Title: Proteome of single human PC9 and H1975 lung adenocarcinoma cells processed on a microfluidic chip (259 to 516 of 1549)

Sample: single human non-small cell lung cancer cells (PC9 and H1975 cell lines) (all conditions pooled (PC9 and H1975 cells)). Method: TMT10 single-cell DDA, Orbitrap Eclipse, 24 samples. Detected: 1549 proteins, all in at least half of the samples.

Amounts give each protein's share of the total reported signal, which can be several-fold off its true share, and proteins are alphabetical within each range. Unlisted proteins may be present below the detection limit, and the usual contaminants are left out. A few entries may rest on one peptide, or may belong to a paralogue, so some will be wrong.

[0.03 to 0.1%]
ACADVL
ACO2
ACTA2
ADK
AHCY
AHNAK2
AHSA1
AKR1C2
ANXA4
ANXA8
APEX1
ARHGDIA
ATP1A1
ATP5PD
BZW1
C1QBP
CALB2
CALD1
CALU
CAND1
CAP1
CAPG
CAPN1
CAPN2
CAPRIN1
CAST
CAV1
CAVIN1
CBR1
CBX3
CD9
CDC37
CDC42
CDV3
CKAP4
CMBL
CNDP2
CNN2
CORO1B
COX5B
COX6C
CS
CSDE1
CSTB
DARS1
DBI
DDX1
DDX21
DDX39A
DDX3X
DDX46
DEK
DHRS2
DHX9
DLD
DLST
DPP3
DSTN
ECHS1
EFHD2
EIF2S3
EIF3B
EIF3CL
EIF3G
EIF3I
EIF4B
EIF4H
EIF5
ELAVL1
ELOB
ERP29
ERP44
ETFB
FABP5
FEN1
FUBP1
GARS1
GCLM
GGCT
GLO1
GLRX3
GLUD1
GRPEL1
GSN
GSPT1
GSTO1
H1-5
H2AC4
H2BC11
HADHA
HADHB
HARS1
HK1
HNRNPA3
HNRNPAB
HNRNPD
HNRNPDL
HNRNPF
HNRNPH1
HNRNPH3
HNRNPL
HSPH1
IARS1
ITGB1
JUP
KARS1
KTN1
LCP1
LTA4H
LUC7L2
MACROH2A1
MATR3
MCM5
MCM6
NAA15
NAP1L1
NME2
NOLC1
NPC2
NPEPPS
NSFL1C
NUDC
NUTF2
PABPC4
PAICS
PAK2
PCBP1
PCMT1
PDAP1
PDIA6
PDLIM1
PEA15
PFDN1
PFKP
PGAM1
PGM1
PHB1
POR
PPIF
PPM1G
PPP2R1A
PRDX3
PRKCSH
PRMT1
PRPF19
PSAT1
PSMA3
PSMA4
PSMA5
PSMA7
PSMB7
PSMC2
PSMC3
PSMC5
PSMD1
PSMD10
PSMD3
PSME3
PTBP1
PTGES3
PTGR1
PTMA
RAB11B
RAB7A
RAC2
RALY
RAP1B
RARS1
RBBP7
RBM14
RBMX
RECQL5
RPL10A
RPL11
RPL12
RPL18A
RPL21
RPL22
RPL24
RPL28
RPL31
RPL34
RPL35A
RPL36A
RPL37
RPL38
RPL4
RPL7
RPS12
RPS13
RPS14
RPS15A
RPS17
RPS21
RPS23
RPS27
RPS28
RPS5
RSL1D1
RTCB
RUVBL2
SBDS
SEPTIN2
SEPTIN7
SERPINB1
SERPINB5
SERPINH1
SET
SF3B2
SH3BGRL3
SHMT2
SLC25A3
SMS
SNRNP70
SNRPA
SRP14
SRSF1
SRSF2
SRSF3
SRSF6
SSB
SSRP1
ST13
STMN1
STRAP
SUB1
SUMO3
SUPT16H
TBCA
TCOF1
TCP1
TFG
TFRC
TJP2
TLN1
TMOD3
TMPO
TNFSF13B
TOP1
TPD52L2
TPM1
TPT1
TWF1
TXNDC17
U2AF2
UBE2N
UBE2V1
UGP2
VAPA
VARS1
VAT1
WARS1
XPO1
YBX1
YBX3
YWHAG
YWHAQ
ZYX